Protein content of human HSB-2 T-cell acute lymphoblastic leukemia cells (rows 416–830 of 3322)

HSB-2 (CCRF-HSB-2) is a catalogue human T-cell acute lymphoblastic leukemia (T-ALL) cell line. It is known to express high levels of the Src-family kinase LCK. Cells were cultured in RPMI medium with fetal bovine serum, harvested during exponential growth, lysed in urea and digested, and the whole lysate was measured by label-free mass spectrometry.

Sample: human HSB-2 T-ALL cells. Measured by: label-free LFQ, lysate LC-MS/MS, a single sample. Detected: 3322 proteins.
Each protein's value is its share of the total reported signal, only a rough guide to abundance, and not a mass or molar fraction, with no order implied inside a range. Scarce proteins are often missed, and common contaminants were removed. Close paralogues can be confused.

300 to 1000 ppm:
3-ketoacyl-CoA thiolase, mitochondrial (ACAA2) [P42765]; Acetyl-CoA acetyltransferase, cytosolic (ACAT2) [Q9BWD1]; Apoptotic chromatin condensation inducer in the nucleus (ACIN1) [Q9UKV3]; Alpha-centractin (ACTR1A) [P61163]; Aldo-keto reductase family 1 member A1 (AKR1A1) [P14550]; Aldo-keto reductase family 1 member B1 (AKR1B1/AKR1B15) [P15121]; Acidic leucine-rich nuclear phosphoprotein 32 family member E (ANP32E) [Q9BTT0]; ATP synthase F(1) complex subunit gamma, mitochondrial (ATP5F1C) [P36542]; ATP synthase peripheral stalk subunit d, mitochondrial (ATP5PD) [O75947]; Barrier-to-autointegration factor (BANF1) [O75531].
BolA-like protein 2 (BOLA2) [Q9H3K6]; Basigin (BSG) [P35613]; Complement component 1 Q subcomponent-binding protein, mitochondrial (C1QBP) [Q07021]; Multifunctional protein CAD (CAD/CPS1) [P27708]; Caprin-1 (CAPRIN1) [Q14444]; Cell cycle and apoptosis regulator protein 2 (CCAR2) [Q8N163]; Cell division control protein 42 homolog (CDC42/RHOJ/RHOQ) [P60953]; Cyclin-dependent kinase 6 (CDK6) [Q00534]; Coatomer subunit beta (COPB1) [P53618]; Coatomer subunit beta' (COPB2) [P35606].
Cytochrome c oxidase subunit 4 isoform 1, mitochondrial (COX4I1) [P13073]; Cytochrome c oxidase subunit 5A, mitochondrial (COX5A) [P20674]; Cold shock domain-containing protein E1 (CSDE1) [O75534]; Cathepsin D (CTSD) [P07339]; ATP-dependent RNA helicase DDX1 (DDX1) [Q92499]; Probable ATP-dependent RNA helicase DDX46 (DDX46) [Q7L014]; Dedicator of cytokinesis protein 2 (DOCK2) [Q92608]; Elongation factor 1-beta (EEF1B2) [P24534]; Eukaryotic translation initiation factor 3 subunit I (EIF3I) [Q13347]; Eukaryotic translation initiation factor 3 subunit L (EIF3L) [Q9Y262].
Eukaryotic translation initiation factor 4H (EIF4H) [Q15056]; S-formylglutathione hydrolase (ESD) [P10768]; Extended synaptotagmin-1 (ESYT1) [Q9BSJ8]; Ena/VASP-like protein (EVL) [Q9UI08]; Ezrin (EZR) [P15311]; Formin-binding protein 1 (FNBP1) [Q96RU3]; Lactoylglutathione lyase (GLO1) [Q04760]; Eukaryotic peptide chain release factor GTP-binding subunit ERF3A (GSPT1) [P15170]; General transcription factor II-I (GTF2I/GTF2IRD2/GTF2IRD2B) [P78347]; Trifunctional enzyme subunit beta, mitochondrial (HADHB) [P55084].
HLA class I histocompatibility antigen, B alpha chain (HLA-B) [P01889]; Heterogeneous nuclear ribonucleoprotein H3 (HNRNPH3) [P31942]; Heterogeneous nuclear ribonucleoprotein U-like protein 1 (HNRNPUL1) [Q9BUJ2]; Heterochromatin protein 1-binding protein 3 (HP1BP3) [Q5SSJ5]; 3-hydroxyacyl-CoA dehydrogenase type-2 (HSD17B10) [Q99714]; Integrin beta-2 (ITGB2) [P05107]; Jupiter microtubule associated homolog 1 (JPT1) [Q9UK76]; Lysine--tRNA ligase (KARS1) [Q15046]; KH domain-containing, RNA-binding, signal transduction-associated protein 1 (KHDRBS1/KHDRBS2) [Q07666]; Kinesin-1 heavy chain (KIF5B) [P33176].
Leucine--tRNA ligase, cytoplasmic (LARS1) [Q9P2J5]; LIM and SH3 domain protein 1 (LASP1/NEBL) [Q14847]; Leucine-rich repeat flightless-interacting protein 1 (LRRFIP1) [Q32MZ4]; Microtubule-associated protein 4 (MAP4) [P27816]; MARCKS-related protein (MARCKSL1) [P49006]; Myosin phosphatase Rho-interacting protein (MPRIP) [Q6WCQ1]; Myosin light chain 3 (MYL3) [P08590]; Nascent polypeptide-associated complex subunit alpha (NACA/NACA4P) [Q13765]; Nucleosome assembly protein 1-like 4 (NAP1L4) [Q99733]; Alpha-soluble NSF attachment protein (NAPA/NAPB) [P54920].
Nucleolar protein 56 (NOP56) [O00567]; Nuclear pore membrane glycoprotein 210 (NUP210) [Q8TEM1]; Obg-like ATPase 1 (OLA1) [Q9NTK5]; PDZ and LIM domain protein 1 (PDLIM1) [O00151]; Prohibitin-2 (PHB2) [Q99623]; Peroxiredoxin-2 (PRDX2) [P32119]; Ribose-phosphate pyrophosphokinase 2 (PRPS2) [P11908]; Prosaposin (PSAP) [P07602]; Proteasome subunit alpha type-4 (PSMA4) [P25789]; Proteasome subunit beta type-1 (PSMB1) [P20618].
Proteasome subunit beta type-2 (PSMB2) [P49721]; 26S proteasome regulatory subunit 7 (PSMC2) [P35998]; 26S proteasome non-ATPase regulatory subunit 11 (PSMD11) [O00231]; Poly(U)-binding-splicing factor PUF60 (PUF60) [Q9UHX1]; Ras-related protein Rab-1B (RAB1B/RAB1C) [Q9H0U4]; Ras-related protein Rab-7a (RAB7A) [P51149]; ATP-dependent DNA helicase Q1 (RECQL) [P46063]; E3 ubiquitin-protein ligase RNF213 (RNF213) [Q63HN8]; Ribonuclease inhibitor (RNH1) [P13489]; Replication protein A 70 kDa DNA-binding subunit (RPA1) [P27694].
Large ribosomal subunit protein uL13 (RPL13A/RPL13AP3) [P40429]; Large ribosomal subunit protein eL14 (RPL14) [P50914]; Large ribosomal subunit protein eL19 (RPL19) [P84098]; Large ribosomal subunit protein eL24 (RPL24) [P83731]; Large ribosomal subunit protein uL29 (RPL35) [P42766]; Large ribosomal subunit protein eL36 (RPL36) [Q9Y3U8]; Large ribosomal subunit protein eL38 (RPL38) [P63173]; Small ribosomal subunit protein eS17 (RPS17) [P08708]; Small ribosomal subunit protein eS26 (RPS26/RPS26P11) [P62854]; Small ribosomal subunit protein eS27 (RPS27) [P42677].
Small ribosomal subunit protein eS28 (RPS28) [P62857]; Small ribosomal subunit protein uS7 (RPS5) [P46782]; Small ribosomal subunit protein eS7 (RPS7) [P62081]; RNA-splicing ligase RtcB homolog (RTCB) [Q9Y3I0]; Scaffold attachment factor B1 (SAFB) [Q15424]; SAP domain-containing ribonucleoprotein (SARNP) [P82979]; SERPINE1 mRNA-binding protein 1 (SERBP1) [Q8NC51]; Solute carrier family 25 member 3 (SLC25A3) [Q00325]; SWI/SNF-related matrix-associated actin-dependent regulator of chromatin subfamily A member 5 (SMARCA5) [O60264]; Structural maintenance of chromosomes protein 1A (SMC1A) [Q14683].
Structural maintenance of chromosomes protein 3 (SMC3) [Q9UQE7]; U1 small nuclear ribonucleoprotein 70 kDa (SNRNP70) [P08621]; NHP2-like protein 1 (SNU13) [P55769]; Signal recognition particle 14 kDa protein (SRP14) [P37108]; Signal recognition particle 9 kDa protein (SRP9) [P49458]; Serine/arginine-rich splicing factor 2 (SRSF2) [Q01130]; Serine/arginine-rich splicing factor 6 (SRSF6) [Q13247]; Serine-threonine kinase receptor-associated protein (STRAP) [Q9Y3F4]; Small ubiquitin-related modifier 2 (SUMO2/SUMO4/SUMO3) [P61956]; Threonine--tRNA ligase 1, cytoplasmic (TARS1) [P26639].
Testin (TES) [Q9UGI8]; Thyroid hormone receptor-associated protein 3 (THRAP3) [Q9Y2W1]; Nucleoprotein TPR (TPR) [P12270]; Trafficking protein particle complex subunit 9 (TRAPPC9) [Q96Q05]; Tubulin alpha-1C chain (TUBA1C) [Q9BQE3]; Tubulin beta-3 chain (TUBB3) [Q13509]; Cytochrome b-c1 complex subunit 1, mitochondrial (UQCRC1) [P31930]; Ubiquitin carboxyl-terminal hydrolase 14 (USP14) [P54578]; Zyxin (ZYX) [Q15942].

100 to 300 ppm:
Alanine--tRNA ligase, cytoplasmic (AARS1) [P49588]; ATP-binding cassette sub-family E member 1 (ABCE1) [P61221]; Medium-chain specific acyl-CoA dehydrogenase, mitochondrial (ACADM) [P11310]; Actin-like protein 6A (ACTL6A/ACTL6B) [O96019]; Double-stranded RNA-specific adenosine deaminase (ADAR) [P55265]; Adenylosuccinate lyase (ADSL) [P30566]; Adenylosuccinate synthetase isozyme 2 (ADSS2/ADSS1) [P30520]; Activator of 90 kDa heat shock protein ATPase homolog 1 (AHSA1) [O95433]; Apoptosis-inducing factor 1, mitochondrial (AIFM1) [O95831]; Aminoacyl tRNA synthase complex-interacting multifunctional protein 1 (AIMP1) [Q12904]; AH receptor-interacting protein (AIP) [O00170]; 4-trimethylaminobutyraldehyde dehydrogenase (ALDH9A1) [P49189]; Annexin A11 (ANXA11/ANXA13) [P50995]; Annexin A7 (ANXA7) [P20073]; AP-2 complex subunit beta (AP2B1) [P63010]; Coatomer subunit delta (ARCN1) [P48444]; Rho guanine nucleotide exchange factor 1 (ARHGEF1) [Q92888]; Actin-related protein 2/3 complex subunit 3 (ARPC3) [O15145]; Actin-related protein 2/3 complex subunit 4 (ARPC4) [P59998]; Beta-arrestin-1 (ARRB1) [P49407]; Sarcoplasmic/endoplasmic reticulum calcium ATPase 3 (ATP2A3) [Q93084]; ATP synthase peripheral stalk subunit b, mitochondrial (ATP5PB) [P24539]; Ataxin-2-like protein (ATXN2L) [Q8WWM7]; Beta-2-microglobulin (B2M) [P61769]; Tyrosine-protein kinase BAZ1B (BAZ1B) [Q9UIG0].
B-cell receptor-associated protein 31 (BCAP31) [P51572]; Bcl-2-associated transcription factor 1 (BCLAF1) [Q9NYF8]; Transcription factor BTF3 (BTF3) [P20290]; Splicing factor C9orf78 (C9orf78) [Q9NZ63]; Calpain-1 catalytic subunit (CAPN1) [P07384]; F-actin-capping protein subunit alpha-2 (CAPZA2) [P47755]; Calcium-regulated heat-stable protein 1 (CARHSP1) [Q9Y2V2]; Catalase (CAT) [P04040]; Chromobox protein homolog 1 (CBX1) [P83916]; Hsp90 co-chaperone Cdc37 (CDC37) [Q16543]; Cell division cycle 5-like protein (CDC5L) [Q99459]; Protein CDV3 homolog (CDV3) [Q9UKY7]; CUGBP Elav-like family member 2 (CELF2) [O95319]; Cytoskeleton-associated protein 5 (CKAP5) [Q14008]; CCHC-type zinc finger nucleic acid binding protein (CNBP) [P62633]; Cytosolic non-specific dipeptidase (CNDP2) [Q96KP4]; Cytochrome c oxidase subunit 5B, mitochondrial (COX5B) [P10606]; Cytochrome c oxidase subunit 6B1 (COX6B1) [P14854]; Cytochrome c oxidase subunit 6C (COX6C) [P09669]; Copine-3 (CPNE3/CPNE8/CPNE5/…) [O75131]; Oxygen-dependent coproporphyrinogen-III oxidase, mitochondrial (CPOX) [P36551]; Cleavage and polyadenylation specificity factor subunit 6 (CPSF6) [Q16630]; Carnitine O-palmitoyltransferase 1, liver isoform (CPT1A) [P50416]; Cellular retinoic acid-binding protein 1 (CRABP1) [P29762]; Tyrosine-protein kinase CSK (CSK) [P41240].
Casein kinase II subunit alpha (CSNK2A1/CSNK2A3) [P68400]; Casein kinase II subunit beta (CSNK2B) [P67870]; Cysteine and glycine-rich protein 1 (CSRP1) [P21291]; Cystatin-B (CSTB) [P04080]; CTP synthase 1 (CTPS1) [P17812]; Cytoplasmic FMR1-interacting protein 2 (CYFIP2) [Q96F07]; CYFIP-related Rac1 interactor B (CYRIB) [Q9NUQ9]; DAZ-associated protein 1 (DAZAP1) [Q96EP5]; Drebrin (DBN1) [Q16643]; Drebrin-like protein (DBNL) [Q9UJU6]; Dynactin subunit 2 (DCTN2) [Q13561]; D-dopachrome decarboxylase (DDT/DDTL) [P30046]; ATP-dependent RNA helicase DDX18 (DDX18) [Q9NVP1]; ATP-dependent RNA helicase DDX39A (DDX39A) [O00148]; ATP-dependent RNA helicase DDX42 (DDX42) [Q86XP3]; 2,4-dienoyl-CoA reductase [(3E)-enoyl-CoA-producing], mitochondrial (DECR1) [Q16698]; Protein DEK (DEK) [P35659]; Dihydrolipoyl dehydrogenase, mitochondrial (DLD) [P09622]; DnaJ homolog subfamily A member 1 (DNAJA1) [P31689]; DnaJ homolog subfamily C member 9 (DNAJC9) [Q8WXX5]; DNA (cytosine-5)-methyltransferase 1 (DNMT1) [P26358]; Dedicator of cytokinesis protein 8 (DOCK8) [Q8NF50]; Dipeptidyl peptidase 3 (DPP3) [Q9NY33]; Destrin (DSTN) [P60981]; Dynein light chain 1, cytoplasmic (DYNLL1) [P63167].
Dynein light chain 2, cytoplasmic (DYNLL2) [Q96FJ2]; Delta(3,5)-Delta(2,4)-dienoyl-CoA isomerase, mitochondrial (ECH1) [Q13011]; EH domain-containing protein 1 (EHD1) [Q9H4M9]; Eukaryotic translation initiation factor 1A, Y-chromosomal (EIF1AY) [O14602]; Eukaryotic translation initiation factor 2 subunit 2 (EIF2S2) [P20042]; Eukaryotic translation initiation factor 3 subunit D (EIF3D) [O15371]; Eukaryotic translation initiation factor 3 subunit E (EIF3E) [P60228]; Eukaryotic translation initiation factor 3 subunit F (EIF3F) [O00303]; Eukaryotic translation initiation factor 3 subunit K (EIF3K) [Q9UBQ5]; Eukaryotic translation initiation factor 3 subunit M (EIF3M) [Q7L2H7]; Eukaryotic translation initiation factor 4B (EIF4B) [P23588]; Eukaryotic translation initiation factor 4 gamma 2 (EIF4G2) [P78344]; Eukaryotic translation initiation factor 5B (EIF5B) [O60841]; Engulfment and cell motility protein 1 (ELMO1) [Q92556]; Elongin-C (ELOC) [Q15369]; Band 4.1-like protein 2 (EPB41L2) [O43491]; ERO1-like protein alpha (ERO1A/ERO1B) [Q96HE7]; Endoplasmic reticulum resident protein 29 (ERP29) [P30040]; Eukaryotic peptide chain release factor subunit 1 (ETF1) [P62495]; Electron transfer flavoprotein subunit alpha, mitochondrial (ETFA) [P13804]; RNA-binding protein EWS (EWSR1) [Q01844]; Acyl-CoA 6-desaturase (FADS2) [O95864]; Phenylalanine--tRNA ligase beta subunit (FARSB) [Q9NSD9]; Ubiquitin-like FUBI-ribosomal protein eS30 fusion protein (FAU) [P62861]; Squalene synthase (FDFT1) [P37268].
Farnesyl pyrophosphate synthase (FDPS) [P14324]; Fumarate hydratase, mitochondrial (FH) [P07954]; Filamin-B (FLNB) [O75369]; Far upstream element-binding protein 3 (FUBP3) [Q96I24]; Ras GTPase-activating protein-binding protein 2 (G3BP2) [Q9UN86]; Glycine--tRNA ligase (GARS1) [P41250]; Stalled ribosome sensor GCN1 (GCN1) [Q92616]; Glyoxalase domain-containing protein 4 (GLOD4) [Q9HC38]; Glutaminase kidney isoform, mitochondrial (GLS) [O94925]; Glia maturation factor gamma (GMFG) [O60234]; Guanine nucleotide-binding protein G(I)/G(S)/G(T) subunit beta-2 (GNB2) [P62879]; GRB2-related adapter protein 2 (GRAP2) [O75791]; Growth factor receptor-bound protein 2 (GRB2) [P62993]; Glutathione reductase, mitochondrial (GSR) [P00390]; Histone H1.4 (H1-4/H1-1/H1-6) [P10412]; Hydroxyacyl-coenzyme A dehydrogenase, mitochondrial (HADH) [Q16836]; Histone acetyltransferase type B catalytic subunit (HAT1) [O14929]; Host cell factor 1 (HCFC1) [P51610]; Hexokinase-1 (HK1/HKDC1) [P19367]; HLA class I histocompatibility antigen, C alpha chain (HLA-C) [P10321]; High mobility group protein B3 (HMGB3) [O15347]; Hypoxanthine-guanine phosphoribosyltransferase (HPRT1) [P00492]; Peroxisomal multifunctional enzyme type 2 (HSD17B4) [P51659]; Putative heat shock protein HSP 90-beta 2 (HSP90AB2P) [Q58FF8]; E3 ubiquitin-protein ligase HUWE1 (HUWE1) [Q7Z6Z7].
Gamma-interferon-inducible protein 16 (IFI16) [Q16666]; Cation-independent mannose-6-phosphate receptor (IGF2R) [P11717]; Importin-7 (IPO7) [O95373]; Importin subunit alpha-1 (KPNA2) [P52292]; Cytosol aminopeptidase (LAP3) [P28838]; Lymphocyte cytosolic protein 2 (LCP2) [Q13094]; DNA ligase 1 (LIG1) [P18858]; Protein ERGIC-53 (LMAN1) [P49257]; Lamin-B2 (LMNB2) [Q03252]; Lon protease homolog, mitochondrial (LONP1) [P36776]; Leucine-rich repeat-containing protein 59 (LRRC59) [Q96AG4]; Leukotriene A-4 hydrolase (LTA4H) [P09960]; Microtubule-actin cross-linking factor 1, isoforms 1/2/3/4/5 (MACF1) [Q9UPN3]; Protein mago nashi homolog 2 (MAGOHB) [Q96A72]; Mesencephalic astrocyte-derived neurotrophic factor (MANF) [P55145]; Dual specificity mitogen-activated protein kinase kinase 2 (MAP2K2) [P36507]; Mitogen-activated protein kinase 1 (MAPK1) [P28482]; Methionine--tRNA ligase, cytoplasmic (MARS1) [P56192]; Methionine adenosyltransferase 2 subunit beta (MAT2B) [Q9NZL9]; Methionine aminopeptidase 2 (METAP2) [P50579]; Proliferation marker protein Ki-67 (MKI67) [P46013]; N-alpha-acetyltransferase 15, NatA auxiliary subunit (NAA15) [Q9BXJ9]; Asparagine--tRNA ligase, cytoplasmic (NARS1) [O43776]; Protein NDRG1 (NDRG1) [Q92597]; NADH-ubiquinone oxidoreductase 75 kDa subunit, mitochondrial (NDUFS1) [P28331].
NAD(P) transhydrogenase, mitochondrial (NNT) [Q13423]; Nucleolar protein 58 (NOP58) [Q9Y2X3]; Puromycin-sensitive aminopeptidase (NPEPPS/NPEPPSL1) [P55786]; RNA cytosine C(5)-methyltransferase NSUN2 (NSUN2) [Q08J23]; Cleavage and polyadenylation specificity factor subunit 5 (NUDT21) [O43809]; ADP-sugar pyrophosphatase (NUDT5) [Q9UKK9]; Nuclear pore complex protein Nup93 (NUP93) [Q8N1F7]; Ornithine aminotransferase, mitochondrial (OAT) [P04181]; Ubiquitin thioesterase OTUB1 (OTUB1) [Q96FW1]; Succinyl-CoA:3-ketoacid coenzyme A transferase 1, mitochondrial (OXCT1/OXCT2) [P55809]; Polyadenylate-binding protein 2 (PABPN1/BCL2L2/PABPN1L) [Q86U42]; Platelet-activating factor acetylhydrolase IB subunit beta (PAFAH1B1) [P43034]; Platelet-activating factor acetylhydrolase IB subunit alpha1 (PAFAH1B3) [Q15102]; Protein-L-isoaspartate(D-aspartate) O-methyltransferase (PCMT1) [P22061]; Programmed cell death 6-interacting protein (PDCD6IP) [Q8WUM4]; Pyruvate dehydrogenase E1 component subunit alpha, somatic form, mitochondrial (PDHA1/PDHA2) [P08559]; Pyruvate dehydrogenase E1 component subunit beta, mitochondrial (PDHB) [P11177]; Sister chromatid cohesion protein PDS5 homolog A (PDS5A) [Q29RF7]; Phosphoribosylformylglycinamidine synthase (PFAS) [O15067]; 6-phosphogluconolactonase (PGLS) [O95336]; Phosphoglucomutase-1 (PGM1) [P36871]; PHD finger-like domain-containing protein 5A (PHF5A) [Q7RTV0]; PHD finger protein 6 (PHF6) [Q8IWS0]; Peptidyl-prolyl cis-trans isomerase NIMA-interacting 1 (PIN1/PIN1P1) [Q13526]; Phosphatidylinositol transfer protein beta isoform (PITPNB) [P48739].
Pinin (PNN) [Q9H307]; Protein phosphatase 1G (PPM1G) [O15355]; Serine/threonine-protein phosphatase 5 (PPP5C) [P53041]; Peroxiredoxin-5, mitochondrial (PRDX5) [P30044]; cAMP-dependent protein kinase type I-alpha regulatory subunit (PRKAR1A) [P10644]; Phosphoserine aminotransferase (PSAT1) [Q9Y617]; PC4 and SFRS1-interacting protein (PSIP1) [O75475]; Proteasome subunit beta type-3 (PSMB3) [P49720]; Proteasome subunit beta type-8 (PSMB8) [P28062]; 26S proteasome regulatory subunit 4 (PSMC1) [P62191]; 26S proteasome regulatory subunit 6A (PSMC3) [P17980]; 26S proteasome regulatory subunit 6B (PSMC4) [P43686]; 26S proteasome regulatory subunit 8 (PSMC5) [P62195]; 26S proteasome regulatory subunit 10B (PSMC6) [P62333]; 26S proteasome non-ATPase regulatory subunit 12 (PSMD12) [O00232]; 26S proteasome non-ATPase regulatory subunit 13 (PSMD13) [Q9UNM6]; 26S proteasome non-ATPase regulatory subunit 14 (PSMD14) [O00487]; 26S proteasome non-ATPase regulatory subunit 3 (PSMD3) [O43242]; 26S proteasome non-ATPase regulatory subunit 4 (PSMD4) [P55036]; 26S proteasome non-ATPase regulatory subunit 6 (PSMD6) [Q15008]; 26S proteasome non-ATPase regulatory subunit 7 (PSMD7) [P51665]; Proteasome activator complex subunit 3 (PSME3) [P61289]; Paraspeckle component 1 (PSPC1) [Q8WXF1]; Tyrosine-protein phosphatase non-receptor type 6 (PTPN6) [P29350]; Glutamine--tRNA ligase (QARS1) [P47897].
Ras-related protein Rab-14 (RAB14) [P61106]; E3 SUMO-protein ligase RanBP2 (RANBP2/RGPD5/RGPD4) [P49792]; Ran GTPase-activating protein 1 (RANGAP1) [P46060]; Ras-related protein Rap-1b (RAP1B/RAP1BL) [P61224]; Arginine--tRNA ligase, cytoplasmic (RARS1) [P54136]; RNA-binding protein 25 (RBM25) [P49756]; RNA-binding protein 4 (RBM4) [Q9BWF3]; RNA-binding protein 8A (RBM8A) [Q9Y5S9]; Regulator of chromosome condensation (RCC1) [P18754]; CapZ-interacting protein (RCSD1) [Q6JBY9]; Rho-related GTP-binding protein RhoG (RHOG) [P84095]; Aminopeptidase B (RNPEP) [Q9H4A4]; Replication protein A 32 kDa subunit (RPA2) [P15927]; Large ribosomal subunit protein eL22 (RPL22) [P35268]; Large ribosomal subunit protein uL15 (RPL27A) [P46776]; Large ribosomal subunit protein eL28 (RPL28) [P46779]; Large ribosomal subunit protein eL29 (RPL29) [P47914]; Large ribosomal subunit protein eL31 (RPL31) [P62899]; Large ribosomal subunit protein eL33 (RPL35A) [P18077]; Large ribosomal subunit protein eL42 (RPL36A/RPL36AL) [P83881]; Large ribosomal subunit protein eL43 (RPL37A/RPL37AP8) [P61513]; Large ribosomal subunit protein P1 (RPLP1) [P05386]; Dolichyl-diphosphooligosaccharide--protein glycosyltransferase subunit 2 (RPN2) [P04844]; Small ribosomal subunit protein eS10 (RPS10/RPS10P5) [P46783]; Small ribosomal subunit protein uS19 (RPS15) [P62841].
Small ribosomal subunit protein uS12 (RPS23) [P62266]; Small ribosomal subunit protein eS24 (RPS24) [P62847]; Small ribosomal subunit protein uS14 (RPS29) [P62273]; Ribosome-binding protein 1 (RRBP1/NIN) [Q9P2E9]; Ribonucleoside-diphosphate reductase large subunit (RRM1) [P23921]; Reticulon-4 (RTN4) [Q9NQC3]; Protein S100-A10 (S100A10) [P60903]; Protein S100-A11 (S100A11) [P31949]; Protein S100-A4 (S100A4) [P26447]; SUMO-activating enzyme subunit 1 (SAE1) [Q9UBE0]; Sal-like protein 2 (SALL2) [Q9Y467]; SAM domain-containing protein SAMSN-1 (SAMSN1/SASH1) [Q9NSI8]; Small COPII coat GTPase SAR1A (SAR1A) [Q9NR31]; Spliceosome associated factor 3, U4/U6 recycling protein (SART3) [Q15020]; Sterol carrier protein 2 (SCP2) [P22307]; Succinate dehydrogenase [ubiquinone] flavoprotein subunit, mitochondrial (SDHA) [P31040]; Protein SEC13 homolog (SEC13) [P55735]; Protein transport protein Sec31A (SEC31A) [O94979]; Septin-11 (SEPTIN11) [Q9NVA2]; Splicing factor 1 (SF1) [Q15637]; Splicing factor 3A subunit 3 (SF3A3) [Q12874]; Adapter SH3BGRL (SH3BGRL) [O75368]; ADP/ATP translocase 3 (SLC25A6) [P12236]; Large neutral amino acids transporter small subunit 1 (SLC7A5/SLC7A7) [Q01650]; SRA stem-loop-interacting RNA-binding protein, mitochondrial (SLIRP) [Q9GZT3].
SWI/SNF complex subunit SMARCC1 (SMARCC1) [Q92922]; Structural maintenance of chromosomes protein 2 (SMC2) [O95347]; Structural maintenance of chromosomes protein 4 (SMC4) [Q9NTJ3]; WD40 repeat-containing protein SMU1 (SMU1) [Q2TAY7]; U5 small nuclear ribonucleoprotein 40 kDa protein (SNRNP40) [Q96DI7]; U1 small nuclear ribonucleoprotein C (SNRPC) [P09234]; Small nuclear ribonucleoprotein Sm D1 (SNRPD1) [P62314]; Sorting nexin-1 (SNX1) [Q13596]; Sorcin (SRI) [P30626]; Signal recognition particle subunit SRP72 (SRP72) [O76094]; Serine/arginine repetitive matrix protein 2 (SRRM2) [Q9UQ35]; Serrate RNA effector molecule homolog (SRRT) [Q9BXP5]; Signal transducer and activator of transcription 3 (STAT3) [P40763]; Signal transducer and activator of transcription 5B (STAT5B) [P51692]; Protein SGT1 homolog (SUGT1) [Q9Y2Z0]; TAR DNA-binding protein 43 (TARDBP) [Q13148]; Transcription elongation factor A protein 1 (TCEA1) [P23193]; Tropomodulin-3 (TMOD3/TMOD1) [Q9NYL9]; Thymosin beta-15B (TMSB15B/TMSB15A) [P0CG35]; Tripeptidyl-peptidase 2 (TPP2) [P29144]; Transformer-2 protein homolog beta (TRA2B) [P62995]; Translin (TSN) [Q15631]; Twinfilin-2 (TWF2) [Q6IBS0]; Thioredoxin domain-containing protein 5 (TXNDC5) [Q8NBS9]; Thioredoxin-like protein 1 (TXNL1) [O43396].
Thioredoxin reductase 1, cytoplasmic (TXNRD1) [Q16881]; Splicing factor U2AF 35 kDa subunit (U2AF1/U2AF1L4) [Q01081]; Splicing factor U2AF 65 kDa subunit (U2AF2) [P26368]; U2 snRNP-associated SURP motif-containing protein (U2SURP) [O15042]; SUMO-activating enzyme subunit 2 (UBA2) [Q9UBT2]; Ubiquitin-like modifier-activating enzyme 6 (UBA6) [A0AVT1]; Ubiquitin-associated protein 2-like (UBAP2L) [Q14157]; SUMO-conjugating enzyme UBC9 (UBE2I) [P63279]; Ubiquitin-conjugating enzyme E2 L3 (UBE2L3) [P68036]; Ubiquitin-conjugating enzyme E2 variant 1 (UBE2V1) [Q13404]; Nucleolar transcription factor 1 (UBTF) [P17480]; E3 ubiquitin-protein ligase UHRF1 (UHRF1) [Q96T88]; Cytochrome b-c1 complex subunit 2, mitochondrial (UQCRC2) [P22695]; General vesicular transport factor p115 (USO1/DENND4C) [O60763]; Ubiquitin carboxyl-terminal hydrolase 5 (USP5) [P45974]; Ubiquitin carboxyl-terminal hydrolase 7 (USP7) [Q93009]; Valine--tRNA ligase (VARS1) [P26640]; Vinculin (VCL) [P18206]; Vacuolar protein sorting-associated protein 35 (VPS35) [Q96QK1]; Tryptophan--tRNA ligase, cytoplasmic (WARS1) [P23381]; 5'-3' exoribonuclease 2 (XRN2) [Q9H0D6].